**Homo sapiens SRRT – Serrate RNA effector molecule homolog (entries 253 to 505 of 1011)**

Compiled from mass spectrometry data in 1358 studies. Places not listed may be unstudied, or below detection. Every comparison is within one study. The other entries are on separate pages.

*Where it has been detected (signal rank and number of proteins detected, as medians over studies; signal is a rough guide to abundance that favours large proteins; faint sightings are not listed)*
pancreatic duct-like organoids | no. 660 of 5200 (2 studies, 490 to 840)
cardiac microtissue | no. 530 of 3300 (1 study)
SW1710 cells | no. 460 of 2500 (1 study)
differentiated neural progenitor cells | no. 720 of 5900 (1 study)
TT cells | no. 840 of 8100 (1 study)
HEK293 cells | no. 690 of 5400 (53 studies, middle half 490 to 850)
bone marrow leukemic blasts | no. 440 of 2200 (1 study)
HEK293T cells | no. 640 of 4700 (50 studies, middle half 460 to 890)
urothelial tumoroids | no. 580 of 3800 (1 study)
HFFF-TERT fibroblasts (Homo sapiens with Vaccinia virus) | no. 790 of 6900 (2 studies, 360 to 1200)
KARPAS-45 cells | no. 550 of 3400 (1 study)
Burkitt lymphoma tumor | no. 660 of 4900 (1 study)
MelJuSo cells | no. 680 of 5000 (2 studies, 650 to 700)
mobilized peripheral blood CD34+ cells | no. 870 of 8300 (1 study)
SKOV3-IP1 cells | no. 760 of 6300 (1 study)
HCT116 cells | no. 680 of 5100 (34 studies, middle half 540 to 740)
OE33 cells | no. 650 of 4600 (2 studies, 420 to 870)
SK-N-SH cells | no. 550 of 3300 (1 study)
dermal microvascular endothelial cells | no. 790 of 6700 (2 studies, 710 to 870)
iPSC-derived cardioids | no. 650 of 4600 (1 study)
Panc-1 cells | no. 700 of 5300 (9 studies, middle half 510 to 800)
NT2-D1 cells | no. 670 of 4800 (1 study)
A549 cells (Homo sapiens with Influenza B virus) | no. 710 of 5300 (1 study)
testis | no. 600 of 3900 (2 studies, 280 to 930)
DKFZ-BT40 cells | no. 730 of 5600 (1 study)
DKFZ-BT66 cells | no. 730 of 5700 (1 study)
A549 cells (Homo sapiens with Influenza A virus) | no. 900 of 8600 (3 studies, 290 to 1200)
induced regulatory T cells | no. 570 of 3500 (1 study)
SK-N-SH cells (Homo sapiens with West Nile virus) | no. 550 of 3200 (1 study)
PNT1A cells | no. 710 of 5300 (1 study)
A-498 cells | no. 720 of 5300 (2 studies, 510 to 920)
P12-ICHIKAWA cells | no. 570 of 3300 (1 study)
HaCaT cells | no. 690 of 4900 (6 studies, 560 to 1100)
Panc 10.05 cells | no. 730 of 5500 (1 study)
H1792 cells | no. 530 of 2900 (1 study)
DLD-1 cells | no. 610 of 3800 (9 studies, middle half 460 to 700)
ARPE-19 cells | no. 810 of 6600 (2 studies, 320 to 1300)
leukemic stem/progenitor cells | no. 880 of 7800 (1 study)
midbrain organoids | no. 660 of 4400 (2 studies, 540 to 780)
SEM cells | no. 900 of 8100 (1 study)
HMC3 cells | no. 900 of 8100 (2 studies, 880 to 920)
MIA PaCa-2 cells | no. 720 of 5100 (13 studies, middle half 460 to 840)
A673 cells | no. 770 of 5900 (2 studies, 620 to 920)
valve interstitial cells | no. 870 of 7600 (1 study)
LX-2 cells | no. 860 of 7300 (2 studies, 480 to 1200)
MRC-5 cells | no. 690 of 4700 (2 studies, 440 to 940)
hematopoietic stem cells | no. 590 of 3500 (1 study)
AMO-1 cells | no. 630 of 3900 (2 studies, 460 to 800)
A549 cells | no. 790 of 6200 (30 studies, middle half 460 to 1000)
WaGa cells (Homo sapiens with Merkel cell polyomavirus) | no. 650 of 4200 (1 study)
T cells | no. 620 of 3700 (7 studies, 250 to 920)
HSC-6 cells | no. 570 of 3200 (1 study)
Huh1 cells | no. 770 of 5900 (2 studies, 420 to 1100)
CD4+ T cells | no. 730 of 5200 (4 studies, 560 to 890)
lentoid bodies | no. 940 of 8700 (1 study)
1411H cells | no. 460 of 2100 (1 study)
A375 cells | no. 770 of 5800 (15 studies, middle half 630 to 880)
umbilical cord blood | no. 470 of 2200 (1 study)
K562 cells | no. 780 of 5900 (23 studies, middle half 550 to 940)
LNCaP AI cells | no. 840 of 6700 (1 study)
prostate cancer cells | no. 860 of 7100 (3 studies, 640 to 860)
urothelial tumor cells | no. 620 of 3700 (1 study)
LS174T cells | no. 710 of 4700 (2 studies, 550 to 860)
NCI-H838 cells | no. 580 of 3100 (1 study)
glioblastoma cells | no. 730 of 5000 (6 studies, 290 to 1200)
CD8+ CAR-T cells | no. 820 of 6400 (1 study)
Calu-3 cells | no. 890 of 7400 (2 studies, 500 to 1300)
osteoblasts | no. 870 of 7100 (1 study)
kidney tubulointerstitium | no. 860 of 6800 (1 study)
A2780 cells | no. 820 of 6100 (4 studies, 540 to 1100)
brain endothelial cells | no. 970 of 8500 (1 study)
MDA-MB-231 cells | no. 680 of 4100 (39 studies, middle half 420 to 950)
cancer-associated fibroblasts | no. 860 of 6700 (2 studies, 700 to 1000)
colon organoids | no. 610 of 3300 (3 studies, 540 to 910)
HT-29 cells | no. 900 of 7100 (6 studies, 510 to 1500)
bone marrow mesenchymal stem cells | no. 670 of 4000 (3 studies, 590 to 1000)
MFM223 and MDA-MB-231 cells | no. 880 of 6900 (1 study)
astrocytes | no. 670 of 4000 (3 studies, 420 to 920)
MOLM-13 cells | no. 740 of 4800 (4 studies, 430 to 1100)
ovarian carcinoma | no. 710 of 4400 (1 study)
A549-ACE2 cells (Homo sapiens with Severe acute respiratory syndrome-related coronavirus) | no. 810 of 5700 (1 study)
DU145 cells | no. 850 of 6200 (2 studies, 760 to 930)
low-grade serous ovarian cancer cells | no. 620 of 3400 (1 study)
activated CD4+ T cells | no. 630 of 3400 (1 study)
Huh7 cells | no. 870 of 6500 (14 studies, middle half 520 to 1100)
LNCaP cells | no. 760 of 5000 (8 studies, middle half 700 to 1000)
NLF cells | no. 650 of 3600 (1 study)
CCRF-CEM cells | no. 660 of 3600 (1 study)
HSB-2 cells | no. 630 of 3300 (1 study)
induced hepatocytes | no. 830 of 5900 (1 study)
LS1034 cells | no. 970 of 7900 (1 study)
kidney endothelial cells | no. 1000 of 8500 (1 study)
Ishikawa cells | no. 800 of 5400 (2 studies, 370 to 1200)
neuroblastoma cells | no. 570 of 2700 (2 studies, 480 to 660)
OKF6/TERT1 cells | no. 710 of 4100 (1 study)
hTERT RPE-1 cells | no. 930 of 7100 (3 studies, 430 to 1500)
PeTa cells | no. 670 of 3700 (1 study)
Calu-3 cells (Homo sapiens with Severe acute respiratory syndrome coronavirus 2) | no. 960 of 7400 (4 studies, 550 to 1900)
pluripotent stem cells | no. 840 of 5600 (1 study)
MOLT-16 cells | no. 650 of 3400 (1 study)
MKL-1 cells (Homo sapiens with Merkel cell polyomavirus) | no. 700 of 3900 (1 study)
PC-3 cells | no. 860 of 5800 (10 studies, middle half 760 to 1200)
VM-Cub-1 cells | no. 550 of 2400 (1 study)
aortic endothelial cells | no. 890 of 6100 (2 studies, 750 to 1000)
iPSC-derived cortical neurons | no. 840 of 5500 (2 studies, 730 to 950)
bone marrow plasma cells | no. 800 of 4900 (2 studies, 230 to 1400)
NBL-S cells | no. 710 of 3900 (1 study)
lung endothelial cells | no. 1100 of 8500 (1 study)
melanoma | no. 980 of 7300 (3 studies, 690 to 1500)
BJ-5ta cells | no. 920 of 6400 (1 study)
PSN1 cells | no. 1100 of 8900 (1 study)
cerebral organoids | no. 850 of 5400 (9 studies, middle half 610 to 910)
H441 cells | no. 1000 of 7600 (3 studies, 640 to 1000)
A431/CCKBR cells | no. 690 of 3500 (1 study)
U2OS cells | no. 810 of 4800 (20 studies, middle half 560 to 1000)
HCCLM3 cells | no. 890 of 5800 (1 study)
EA.hy926 cells | no. 1000 of 7900 (2 studies, 1000 to 1100)
liver sinusoidal endothelial cells | no. 960 of 6800 (1 study)
LN-229 cells | no. 520 of 2000 (2 studies, 440 to 600)
cholangiocytes | no. 1000 of 7500 (1 study)
imBMEP-A cells | no. 690 of 3500 (1 study)
H1688 cells | no. 540 of 2200 (1 study)
PEER cells | no. 680 of 3400 (1 study)
SCC-25 cells | no. 670 of 3300 (1 study)
ovarian tumor | no. 1000 of 7300 (3 studies, 590 to 1000)
HFFF2 cells | no. 970 of 6700 (1 study)
HepG2 cells | no. 900 of 5800 (21 studies, middle half 550 to 1100)
SQ20B cells | no. 680 of 3200 (1 study)
QBI-293 cells | no. 1000 of 7000 (1 study)
BT40 cells | no. 810 of 4600 (1 study)
MCF-7 cells | no. 780 of 4200 (36 studies, middle half 560 to 1100)
endothelial colony forming cells | no. 1100 of 8300 (1 study)
H4 cells | no. 860 of 5100 (1 study)
UPMM3 cells | no. 690 of 3200 (1 study)
LGG275 astrocytoma cells | no. 880 of 5300 (1 study)
OVCAR-3 cells | no. 1000 of 7300 (3 studies, 620 to 1100)
SK-N-BE(2) cells | no. 980 of 6600 (2 studies, 430 to 1500)
peripheral blood leukocytes | no. 780 of 4100 (1 study)
transplanted colon organoids | no. 830 of 4700 (1 study)
NCI-H1975 cells | no. 900 of 5500 (2 studies, 640 to 1200)
U251 cells | no. 910 of 5400 (3 studies, 870 to 1000)
metastatic tumor | no. 560 of 2100 (1 study)
AsPC-1 cells | no. 780 of 4000 (3 studies, 460 to 840)
SK-MEL-147 cells | no. 1100 of 8000 (1 study)
SK-OV-3 cells | no. 780 of 3900 (5 studies, 590 to 1500)
HFF-1 cells (Homo sapiens with Human betaherpesvirus 5) | no. 890 of 5100 (1 study)
MEG-01 cells | no. 1100 of 7300 (2 studies)
SCC61 cells | no. 720 of 3300 (1 study)
HD-MB03 cells | no. 830 of 4300 (2 studies, 650 to 1000)
epidermis | no. 650 of 2600 (1 study)
H1299 cells | no. 1100 of 7300 (3 studies, 840 to 1700)
brain microvascular endothelial cells | no. 880 of 4900 (5 studies, 720 to 1500)
iPSC-derived neurons | no. 1000 of 6800 (6 studies, 430 to 1700)
trophoblast stem cells | no. 920 of 5200 (2 studies, 700 to 1100)
HEK293T cells (Homo sapiens with Human immunodeficiency virus 2) | no. 360 of 820 (1 study)
THP-1 macrophages | no. 880 of 4800 (9 studies, middle half 700 to 1200)
PEO1 cells | no. 1000 of 6300 (1 study)
tumor pericytes | no. 960 of 5600 (1 study)
luminal progenitor cells | no. 980 of 5800 (1 study)
MNT-1 cells | no. 970 of 5800 (2 studies, 560 to 1400)
low-density neutrophils | no. 730 of 3200 (1 study)
liver endothelial cells | no. 1200 of 8400 (1 study)
cardiac endothelial cells | no. 1200 of 8400 (1 study)
fibroblasts | no. 980 of 5700 (6 studies, 390 to 1800)
pelvis bone marrow | no. 960 of 5500 (1 study)
NCI-H23 cells | no. 960 of 5400 (2 studies, 620 to 1300)
ACHN cells | no. 760 of 3400 (1 study)
ChiPS4 cells | no. 810 of 3900 (1 study)
CD3+ T cells | no. 730 of 3100 (1 study)
Huh-7 Lunet cells | no. 680 of 2700 (1 study)
skin mast cells | no. 710 of 2900 (1 study)
SUP-T1 cells | no. 680 of 2700 (2 studies, 530 to 840)
stem cell-derived cardiomyocyte aggregates | no. 830 of 4000 (1 study)
HUVEC | no. 1000 of 6300 (6 studies, 600 to 1200)
UPMM2 cells | no. 720 of 3000 (1 study)
C1R cells | no. 630 of 2200 (1 study)
adipose tissue mast cells | no. 720 of 3000 (1 study)
MV4-11 cells | no. 1100 of 6700 (5 studies, 430 to 1200)
iPSC-derived astrocytes | no. 1100 of 6800 (4 studies, 900 to 1300)
triple-negative breast cancer cells | no. 640 of 2300 (1 study)
prostate cancer organoids | no. 1100 of 7100 (1 study)
A549 cells (Homo sapiens with Severe acute respiratory syndrome coronavirus 2) | no. 860 of 4100 (4 studies, 210 to 1200)
frontal lobe | no. 730 of 3000 (1 study)
HCT-15 cells | no. 1000 of 5900 (2 studies, 720 to 1400)
intermediate monocytes | no. 860 of 4100 (1 study)
craniopharyngioma | no. 810 of 3600 (1 study)
ECRF24 cells | no. 780 of 3300 (1 study)
BT-20 cells | no. 1100 of 6000 (2 studies, 400 to 1700)
N/TERT keratinocytes | no. 940 of 4700 (1 study)
choroid plexus organoids | no. 1100 of 6300 (1 study)
RPE1 cells | no. 760 of 3000 (5 studies, 630 to 1000)
JSQ-3 cells | no. 790 of 3300 (1 study)
brainstem organoids | no. 760 of 3000 (1 study)
SGBS preadipocytes | no. 700 of 2600 (1 study)
BLM cells | no. 1200 of 7700 (1 study)
HEK293T cells (Homo sapiens with Severe acute respiratory syndrome coronavirus 2) | no. 1000 of 5200 (1 study)
iPSC-derived cardiomyocytes | no. 940 of 4600 (8 studies, middle half 800 to 1100)
placental villi | no. 790 of 3200 (1 study)
RPTEC/TERT1 cells | no. 800 of 3300 (2 studies, 720 to 880)
SK-MEL-2 cells | no. 1100 of 6600 (1 study)
T24 cells | no. 920 of 4400 (4 studies, 420 to 1200)
iPSC-derived microglia | no. 1100 of 6500 (3 studies, 650 to 1300)
iPSC-derived podocytes | no. 810 of 3400 (1 study)
breast tumor | no. 890 of 4100 (7 studies, 640 to 2000)
JHOC-5 cells | no. 1200 of 6900 (2 studies, 1000 to 1300)
glioblastoma stem cells | no. 760 of 2900 (2 studies, 730 to 790)
OVCAR-8 cells | no. 1100 of 6000 (3 studies, 360 to 2100)
endothelial cells | no. 730 of 2700 (2 studies, 620 to 830)
NT2 cells | no. 1100 of 6100 (2 studies)
blood outgrowth endothelial cells | no. 1300 of 8300 (1 study)
HUVEC-CS cells | no. 1100 of 5900 (1 study)
AC16 cells | no. 1100 of 6500 (2 studies, 1000 to 1300)
HEK293A cells | no. 940 of 4400 (1 study)
Caki-2 cells | no. 820 of 3300 (1 study)
2102Ep cells | no. 810 of 3200 (1 study)
HPAF-II cells | no. 740 of 2700 (3 studies, 630 to 830)
AML blasts | no. 1100 of 5800 (2 studies, 550 to 1600)
HBEC3-KT cells | no. 970 of 4600 (1 study)
limbal epithelial stem cells | no. 920 of 4100 (1 study)
PC-3 and PC-3M cells | no. 740 of 2600 (1 study)
regulatory T cells | no. 800 of 3100 (1 study)
pancreatic cancer cells | no. 1100 of 6300 (3 studies, 770 to 1700)
conventional CD4+ T cells | no. 790 of 3000 (1 study)
mammary xenograft tumor (Homo sapiens with Mus musculus) | no. 1300 of 8100 (1 study)
HPNE cells | no. 1000 of 4900 (1 study)
SK-HEP-1 cells | no. 870 of 3600 (1 study)
BT12 cells | no. 710 of 2400 (1 study)
THP-1 macrophages (Homo sapiens with Vaccinia virus) | no. 1200 of 7200 (1 study)
articular chondrocytes | no. 1200 of 7200 (1 study)
CD8+ T cells | no. 750 of 2600 (3 studies, 230 to 870)
monocytes | no. 800 of 2900 (4 studies, 330 to 1800)
brain organoids (Homo sapiens with Oropouche virus) | no. 1100 of 5200 (1 study)
SK-BR-3 cells | no. 1100 of 5600 (3 studies, 320 to 1300)
glioma stem cells | no. 1200 of 7000 (3 studies, 690 to 1200)
IGROV1 cells | no. 1100 of 5200 (1 study)
enteroids | no. 1200 of 6300 (1 study)
placental villi (Homo sapiens with Zika virus) | no. 840 of 3200 (1 study)
RERF-LC-KJ cells | no. 850 of 3300 (1 study)
metastatic pancreatic ductal adenocarcinoma tumor | no. 1200 of 7000 (1 study)
OMM2.5 cells | no. 870 of 3400 (1 study)
pancreatic cancer cell lines | no. 890 of 3500 (1 study)
bone marrow | no. 930 of 3800 (2 studies, 800 to 1100)
A375R cells | no. 1100 of 5600 (1 study)
NCI-H1650 cells | no. 880 of 3300 (1 study)
kidney organoids | no. 950 of 3800 (2 studies, 730 to 1200)
spleen | no. 870 of 3200 (1 study)
tonsil | no. 1100 of 5000 (1 study)
thyroid | no. 670 of 1900 (1 study)
MO3.13 cells | no. 660 of 1800 (4 studies, 440 to 1100)
CaOV3 cells | no. 1100 of 5000 (1 study)
colorectal adenoma | no. 1100 of 5200 (2 studies, 900 to 1300)
patient-derived glioblastoma cells | no. 980 of 4100 (1 study)
dermal lymphatic endothelial cells | no. 1100 of 4600 (1 study)